NEK5 proximity interactome by BioID in human MCF-10A breast epithelial cells

NEK5 is a little-studied NIMA-related kinase that helps control centrosome separation and mitotic spindle assembly, and it has been proposed to play a role in breast cancer. Here NEK5 was fused to BioID, a promiscuous biotin ligase that tags proteins lying within a few nanometres of the bait, and stably expressed in the immortalized, non-tumorigenic breast epithelial line MCF-10A. After 18 hours with added biotin, labelled proteins were captured on streptavidin beads and compared with pull-downs from cells carrying the empty BioID vector.

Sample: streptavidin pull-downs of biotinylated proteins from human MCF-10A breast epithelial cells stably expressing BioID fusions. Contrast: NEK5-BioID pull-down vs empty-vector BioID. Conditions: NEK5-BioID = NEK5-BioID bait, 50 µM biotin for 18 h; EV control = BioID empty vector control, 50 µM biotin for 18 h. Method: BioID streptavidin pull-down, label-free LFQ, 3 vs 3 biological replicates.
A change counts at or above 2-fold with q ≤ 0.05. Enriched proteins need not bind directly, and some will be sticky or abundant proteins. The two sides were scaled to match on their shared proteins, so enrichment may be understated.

Of 799 proteins compared, 51 were enriched.

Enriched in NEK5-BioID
{"Gene name": "TXNL1", "Protein": "Thioredoxin-like protein 1", "Fold change": "4.6×", "Consistent replicates": "3/3"}
{"Gene name": "NACA/NACA4P", "Protein": "Nascent polypeptide-associated complex subunit alpha, muscle-specific form", "Fold change": "4×", "Consistent replicates": "3/3"}
{"Gene name": "BTF3", "Protein": "Transcription factor BTF3", "Fold change": "2.1×", "Consistent replicates": "3/3"}
{"Gene name": "VIM", "Protein": "Vimentin", "Fold change": "2×", "Consistent replicates": "3/3"}

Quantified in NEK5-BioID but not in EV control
{"Symbol": "NEK5", "Protein": "Serine/threonine-protein kinase Nek5", "Replicates detected": "3/3"}
{"Symbol": "MAIP1", "Protein": "m-AAA protease-interacting protein 1, mitochondrial", "Replicates detected": "3/3"}
{"Symbol": "MAP2K3", "Protein": "Dual specificity mitogen-activated protein kinase kinase 3", "Replicates detected": "3/3"}
{"Symbol": "RAB32", "Protein": "Ras-related protein Rab-32", "Replicates detected": "3/3"}
{"Symbol": "STOM", "Protein": "Stomatin", "Replicates detected": "3/3"}
{"Symbol": "ABCF2", "Protein": "ATP-binding cassette sub-family F member 2", "Replicates detected": "3/3"}
{"Symbol": "KIF2C", "Protein": "Kinesin-like protein KIF2C", "Replicates detected": "3/3"}
{"Symbol": "HDAC10", "Protein": "Polyamine deacetylase HDAC10", "Replicates detected": "3/3"}
{"Symbol": "HIGD1A", "Protein": "HIG1 domain family member 1A, mitochondrial", "Replicates detected": "3/3"}
{"Symbol": "MAGT1", "Protein": "Dolichyl-diphosphooligosaccharide--protein glycosyltransferase subunit MAGT1", "Replicates detected": "3/3"}
{"Symbol": "DGKA", "Protein": "Diacylglycerol kinase alpha", "Replicates detected": "3/3"}
{"Symbol": "SFXN1", "Protein": "Sideroflexin-1", "Replicates detected": "3/3"}
{"Symbol": "NUP205", "Protein": "Nuclear pore complex protein Nup205", "Replicates detected": "3/3"}
{"Symbol": "UBAC2", "Protein": "Ubiquitin-associated domain-containing protein 2", "Replicates detected": "3/3"}
{"Symbol": "TIPRL", "Protein": "TIP41-like protein", "Replicates detected": "3/3"}
{"Symbol": "SERPINB8", "Protein": "Serpin B8", "Replicates detected": "3/3"}
{"Symbol": "ACOT7", "Protein": "Cytosolic acyl coenzyme A thioester hydrolase", "Replicates detected": "3/3"}
{"Symbol": "SLC25A12", "Protein": "Electrogenic aspartate/glutamate antiporter SLC25A12, mitochondrial", "Replicates detected": "3/3"}
{"Symbol": "UBTF", "Protein": "Nucleolar transcription factor 1", "Replicates detected": "3/3"}
{"Symbol": "WASF1", "Protein": "Actin-binding protein WASF1", "Replicates detected": "3/3"}
{"Symbol": "MCMBP", "Protein": "Mini-chromosome maintenance complex-binding protein", "Replicates detected": "3/3"}
{"Symbol": "IDH3B", "Protein": "Isocitrate dehydrogenase [NAD] subunit beta, mitochondrial", "Replicates detected": "3/3"}
{"Symbol": "MAPRE2", "Protein": "Microtubule-associated protein RP/EB family member 2", "Replicates detected": "3/3"}
{"Symbol": "CSK", "Protein": "Tyrosine-protein kinase CSK", "Replicates detected": "3/3"}
{"Symbol": "KIF22", "Protein": "Kinesin-like protein KIF22", "Replicates detected": "3/3"}
{"Symbol": "LYPLA2", "Protein": "Acyl-protein thioesterase 2", "Replicates detected": "3/3"}
{"Symbol": "MID1IP1", "Protein": "Mid1-interacting protein 1", "Replicates detected": "3/3"}
{"Symbol": "RABL3", "Protein": "Rab-like protein 3", "Replicates detected": "3/3"}
{"Symbol": "DIMT1", "Protein": "Dimethyladenosine transferase", "Replicates detected": "3/3"}
{"Symbol": "CNN3", "Protein": "Calponin-3", "Replicates detected": "3/3"}
{"Symbol": "RBFOX2", "Protein": "RNA binding protein fox-1 homolog 2", "Replicates detected": "3/3"}
{"Symbol": "TFAM", "Protein": "Transcription factor A, mitochondrial", "Replicates detected": "3/3"}
{"Symbol": "TIGAR", "Protein": "Fructose-2,6-bisphosphatase TIGAR", "Replicates detected": "3/3"}
{"Symbol": "GSR", "Protein": "Glutathione reductase, mitochondrial", "Replicates detected": "3/3"}
{"Symbol": "CAMSAP2", "Protein": "Calmodulin-regulated spectrin-associated protein 2", "Replicates detected": "3/3"}
{"Symbol": "LGALS3BP", "Protein": "Galectin-3-binding protein", "Replicates detected": "3/3"}
{"Symbol": "IARS2", "Protein": "Isoleucine--tRNA ligase, mitochondrial", "Replicates detected": "3/3"}
{"Symbol": "CLPX", "Protein": "ATP-dependent clpX-like chaperone, mitochondrial", "Replicates detected": "3/3"}
{"Symbol": "MFN2", "Protein": "Mitofusin-2", "Replicates detected": "3/3"}
{"Symbol": "TSEN34", "Protein": "tRNA-splicing endonuclease subunit Sen34", "Replicates detected": "3/3"}
{"Symbol": "UBE2L6", "Protein": "Ubiquitin/ISG15-conjugating enzyme E2 L6", "Replicates detected": "3/3"}
{"Symbol": "MAP3K7", "Protein": "Mitogen-activated protein kinase kinase kinase 7", "Replicates detected": "3/3"}
{"Symbol": "PEF1", "Protein": "Peflin", "Replicates detected": "3/3"}
{"Symbol": "FOXRED1", "Protein": "FAD-dependent oxidoreductase domain-containing protein 1", "Replicates detected": "3/3"}
{"Symbol": "PYCR2", "Protein": "Pyrroline-5-carboxylate reductase 2", "Replicates detected": "3/3"}
{"Symbol": "LMF2", "Protein": "Lipase maturation factor 2", "Replicates detected": "3/3"}
{"Symbol": "MOB1A/MOB1B", "Protein": "MOB kinase activator 1A", "Replicates detected": "3/3"}

The bait itself and the mitotic kinesins KIF2C and KIF22 were detected only with NEK5-BioID, alongside several mitochondrial proteins such as MAIP1, HIGD1A, SFXN1 and the mitochondrial isoleucyl-tRNA ligase IARS2, which fits a proposed mitochondrial role for NEK5. Proximity labelling reports neighbours of an overexpressed bait over many hours, so enriched proteins are not necessarily direct or stable binding partners.